# LOC100793840, Ferredoxin--NADP reductase, chloroplastic, Glycine max [A0A0R4J5K2]

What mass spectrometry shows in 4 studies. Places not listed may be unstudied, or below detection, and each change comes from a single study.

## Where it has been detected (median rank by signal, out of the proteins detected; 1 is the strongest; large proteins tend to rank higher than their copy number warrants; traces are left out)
- leaf	rank 75 of 1900 (3 studies, 37 to 120)
- leaf (Glycine max with Tetranychus urticae)	rank 110 of 840 (1 study)
- root	rank 1200 of 5500 (1 study)